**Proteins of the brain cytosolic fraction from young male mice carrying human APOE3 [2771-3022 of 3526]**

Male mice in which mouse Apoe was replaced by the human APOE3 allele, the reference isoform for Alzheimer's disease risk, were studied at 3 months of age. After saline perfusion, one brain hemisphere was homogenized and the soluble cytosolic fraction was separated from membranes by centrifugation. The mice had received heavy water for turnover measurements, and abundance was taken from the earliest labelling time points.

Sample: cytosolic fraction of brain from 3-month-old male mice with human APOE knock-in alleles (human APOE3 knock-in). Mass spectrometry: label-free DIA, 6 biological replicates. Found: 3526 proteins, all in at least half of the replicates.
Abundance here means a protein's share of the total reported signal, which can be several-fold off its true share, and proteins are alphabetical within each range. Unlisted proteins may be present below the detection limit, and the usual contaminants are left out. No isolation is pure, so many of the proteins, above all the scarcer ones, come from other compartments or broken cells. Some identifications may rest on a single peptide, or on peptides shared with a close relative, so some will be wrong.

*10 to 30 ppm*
  Abcf1: known location: cytoplasm and nucleus
  Abhd4
  Abl2: known location: cytoplasm and cytoskeleton
  Acot11: known location: mitochondrion and cytoplasm
  Actn2: known location: cytoplasm and myofibril
  Adgrl1: known location: cell membrane and cell projection
  Akt1s1: known location: cytoplasm and cytosol
  Aldh16a1
  Ank3: known location: cytoplasm and cytoskeleton
  Ankrd13a: known location: cell membrane and late endosome
  Ankrd13d: known location: cell membrane and late endosome
  Ankrd63
  Anks1b: known location: cytoplasm and nucleus
  Ap3b1: known location: cytoplasmic vesicle and clathrin-coated vesicle membrane
  Apbb1: known location: cell membrane and cytoplasm
  Arhgef18: known location: cytoplasm and cytoskeleton
  Arhgef9: known location: cytoplasm and postsynaptic density
  Arih2: known location: nucleus and cytoplasm
  Armcx3: known location: mitochondrion and cytoplasm
  Armh3: known location: Golgi and cytoplasm
  Arrb2: known location: cytoplasm and nucleus
  As3mt: known location: cytoplasm and cytosol
  Atp5pb: known location: mitochondrion
  Atxn3: known location: nucleus and lysosome
  Bad: known location: mitochondrion and cytoplasm
  Bag3: known location: nucleus and cytoplasm
  Becn1: known location: cytoplasm and Golgi
  C2cd2: known location: membrane
  Cab39l
  Cars2: known location: mitochondrion
  Casp3: known location: cytoplasm
  Ccny: known location: cell membrane
  Ccs: known location: cytoplasm
  Cdkl5: known location: nucleus and cytoplasm
  Celf1: known location: nucleus and cytoplasm
  Chmp6: known location: endomembrane system and endosome membrane
  Chtop: known location: nucleus and nucleolus
  Cog4: known location: cytoplasm and cytosol
  Commd10: known location: cytoplasm and nucleus
  Cpq: known location: endoplasmic reticulum and Golgi
  Cryzl2
  Ctbp2: known location: nucleus and synapse
  Ctif: known location: cytoplasm and perinuclear region
  Ctnna1: known location: cytoplasm and cytoskeleton
  Ctnna2: known location: cell membrane and cytoplasm
  Custos: known location: nucleus
  Cyld: known location: cytoplasm and perinuclear region
  Cyp2d11: known location: endoplasmic reticulum and microsome membrane
  Dcaf8: known location: nucleus and cytoplasm
  Dctn6: known location: cytoplasm and cytoskeleton
  Ddost: known location: endoplasmic reticulum
  Ddx46: known location: nucleus and cajal body
  Dhps
  Diaph1: known location: cell membrane and cell projection
  Dmd: known location: cell membrane and sarcolemma
  Dnajb1: known location: cytoplasm and nucleus
  Dnajb2: known location: cytoplasm and nucleus
  Dnajb4: known location: cytoplasm and cell membrane
  Dnajb6: known location: cytoplasm and perinuclear region
  Dock9: known location: endomembrane system
  Dop1a: known location: Golgi
  Dph7
  Dpys
  Dtx3: known location: cytoplasm
  Dync2i2: known location: cytoplasm and cytoskeleton
  Eftud2: known location: nucleus
  Egln1: known location: cytoplasm and nucleus
  Eif1a: known location: cytoplasm
  Eif2b1: known location: cytoplasm and cytosol
  Eif5a2: known location: cytoplasm and nucleus
  Emc1: known location: endoplasmic reticulum
  Emd: known location: nucleus
  Erc2: known location: cytoplasm and synapse
  Fads2: known location: endoplasmic reticulum
  Fam185a
  Fam234b: known location: membrane and Golgi
  Fbxo6: known location: cytoplasm
  Fdx2: known location: mitochondrion
  Ferry3: known location: cytoplasm and early endosome
  Fyn: known location: cytoplasm and nucleus
  Gabarapl1: known location: cytoplasmic vesicle and autophagosome
  Gabra1: known location: postsynaptic cell membrane and cell membrane
  Gabrb3: known location: postsynaptic cell membrane and cell membrane
  Ganc
  Gatb: known location: mitochondrion
  Gcdh: known location: mitochondrion
  Gid8: known location: cytoplasm and nucleus
  Gja1: known location: cell membrane and cell junction
  Glb1: known location: lysosome
  Golga3: known location: cytoplasm and Golgi
  Gpc1: known location: cell membrane and endosome
  Gpr158: known location: cell membrane and postsynaptic cell membrane
  Gspt2: known location: cytoplasm
  Gstm4: known location: cytoplasm
  Gtf2f1: known location: nucleus
  Hcn1: known location: cell membrane
  Hdgfl2: known location: cytoplasm and nucleus
  Hdhd5
  Heatr5b: known location: cytoplasm and perinuclear region
  Hexim1: known location: nucleus and cytoplasm
  Hlcs: known location: cytoplasm and mitochondrion
  Hs1bp3
  Hsd11b1: known location: endoplasmic reticulum
  Iqsec3: known location: cytoplasm and postsynaptic density
  Iscu: known location: mitochondrion
  Jmy: known location: nucleus and cytoplasmic vesicle
  Kazn: known location: cell junction and nucleus
  Kbtbd2
  Kcnj10: known location: membrane and basolateral cell membrane
  Kcnk2: known location: cell membrane and cell projection
  Khdrbs1: known location: nucleus and cytoplasm
  Kndc1: known location: cell projection and dendrite
  Lamtor1: known location: lysosome and late endosome membrane
  Lamtor3: known location: late endosome membrane
  Lman1: known location: endoplasmic reticulum and Golgi
  Lmtk3: known location: membrane and cell projection
  Lpgat1: known location: endoplasmic reticulum
  Lpp: known location: nucleus and cytoplasm
  Lrsam1: known location: cytoplasm
  Lsm6: known location: cytoplasm and nucleus
  Luc7l2: known location: nucleus and nucleoplasm
  Map4k2: known location: cytoplasm and basolateral cell membrane
  Mapkapk5: known location: cytoplasm and nucleus
  Mb: known location: cytoplasm and sarcoplasm
  Mid1ip1: known location: nucleus and cytoplasm
  Mindy2
  Mras: known location: cell membrane
  Mtmr7: known location: cytoplasm and endomembrane system
  N4bp1: known location: cytoplasm and cytosol
  Naa25: known location: cytoplasm
  Naa30: known location: cytoplasm and nucleus
  Nacad: known location: cytoplasm and nucleus
  Naprt: known location: cytoplasm and cytosol
  Ndufa10: known location: mitochondrion
  Ndufaf7: known location: mitochondrion
  Nedd4l: known location: cytoplasm and Golgi
  Nt5c1a: known location: cytoplasm
  Nubp1: known location: cytoplasm and nucleus
  Nudt4: known location: cytoplasm
  Nup93: known location: nucleus and nuclear pore complex
  Osbpl11: known location: late endosome membrane and Golgi
  Otud7b: known location: cytoplasm and nucleus
  Oxnad1
  P01878 – Ig alpha chain C region
  Parva: known location: cell junction and focal adhesion
  Pbx1: known location: nucleus
  Pcsk1n: known location: secreted and Golgi
  Pcsk2: known location: cytoplasmic vesicle and secretory vesicle
  Pdha2: known location: mitochondrion
  Pdlim5: known location: postsynaptic density and presynapse
  Pex19: known location: cytoplasm and peroxisome
  Phactr3: known location: nucleus
  Phka1: known location: cell membrane
  Pih1d1: known location: nucleus
  Pik3cb: known location: cytoplasm and nucleus
  Pitpnc1: known location: cytoplasm and nucleus
  Pla2g15: known location: secreted and lysosome
  Polr2a: known location: nucleus and cytoplasm
  Polr2b: known location: nucleus
  Ppp1r12c: known location: cytoplasm and cytoskeleton
  Ppp1r3f: known location: membrane
  Ppp1r8: known location: nucleus
  Ppp2r2c
  Ppp6r1: known location: cytoplasm
  Prkca: known location: cytoplasm and cell membrane
  Prkci: known location: cytoplasm and membrane
  Prpf31: known location: nucleus and cajal body
  Prrc2b
  Psd: known location: cell membrane and cell projection
  Psip1: known location: nucleus
  Psmg4
  Pycard: known location: cytoplasm and inflammasome
  Pym1: known location: cytoplasm and nucleus
  Q3UE31 – Uncharacterized protein KIAA0930 homolog
  Rab33a: known location: cell membrane
  Rab9a: known location: cell membrane and endoplasmic reticulum
  Rab9b: known location: cell membrane and cytoplasmic vesicle
  Ralb: known location: cell membrane and midbody
  Ralbp1: known location: cell membrane and cytoplasm
  Ralgapb
  Ranbp6: known location: cytoplasm and nucleus
  Rbsn: known location: cell membrane and early endosome membrane
  Rcan2
  Rcn1: known location: endoplasmic reticulum
  Renbp
  Retreg3: known location: endoplasmic reticulum
  Rfk: known location: cytoplasm
  Rftn2: known location: cell membrane
  Rhof: known location: cell membrane and cytoplasm
  Rilpl1: known location: cytoplasm and cytosol
  Rnf40: known location: nucleus
  Rpap3
  Rpl35: known location: cytoplasm
  Rps27l
  Rps6ka3: known location: nucleus and cytoplasm
  Rps6kb1: known location: cytoplasm and synapse
  Rrbp1: known location: endoplasmic reticulum
  Scn2a: known location: cell membrane
  Scoc: known location: Golgi and cytoplasm
  Scpep1: known location: secreted
  Sdc3: known location: cell membrane
  Sdcbp: known location: cell junction and focal adhesion
  Sez6l2: known location: cell membrane and endoplasmic reticulum
  Sf3a1: known location: nucleus
  Sf3a3: known location: nucleus
  Sf3b4: known location: nucleus
  Shank1: known location: cytoplasm and synapse
  Shtn1: known location: perikaryon and cell projection
  Slc8a1: known location: cell membrane
  Smad2: known location: cytoplasm and nucleus
  Smpdl3a: known location: secreted
  Snrnp70: known location: nucleus and nucleoplasm
  Sntb1: known location: cell membrane and sarcolemma
  Snw1: known location: nucleus
  Snx15: known location: cytoplasm and membrane
  Spata2l
  Spire1: known location: cytoplasm and cytoskeleton
  Spon1: known location: secreted and extracellular space
  Srp54: known location: nucleus and cytoplasm
  Srpra: known location: endoplasmic reticulum
  Srprb: known location: endoplasmic reticulum
  Ssu72: known location: nucleus and cytoplasm
  Stat3: known location: cytoplasm and nucleus
  Stat5b: known location: cytoplasm and nucleus
  Stn1: known location: nucleus and chromosome
  Strbp: known location: cytoplasm and cytoskeleton
  Syt12: known location: cytoplasmic vesicle and secretory vesicle
  Tax1bp3: known location: cytoplasm and nucleus
  Tbc1d13: known location: membrane and cytoplasm
  Tcof1: known location: nucleus and nucleolus
  Tenm1: known location: cell membrane and cytoplasm
  Tfrc: known location: cell membrane and melanosome
  Tmed8
  Tmpo: known location: nucleus and chromosome
  Tprkb: known location: cytoplasm and cytosol
  Trim32: known location: cytoplasm
  Trmt5: known location: mitochondrion and nucleus
  Ttbk1: known location: cytoplasm
  Ttc5: known location: nucleus and cytoplasm
  Ttc7b: known location: cytoplasm and cytosol
  Tubgcp2: known location: cytoplasm and cytoskeleton
  Uckl1: known location: cytoplasm and nucleus
  Uqcrb: known location: mitochondrion
  Uqcrfs1: known location: mitochondrion
  Usp13: known location: cytoplasm
  Usp19: known location: endoplasmic reticulum
  Vps26c: known location: endosome
  Wipi1: known location: Golgi and endosome
  Xpo4: known location: cytoplasm and nucleus
  Ybx3: known location: cytoplasm and nucleus
  Yif1b: known location: endoplasmic reticulum and Golgi
  Zfr: known location: nucleus and cytoplasm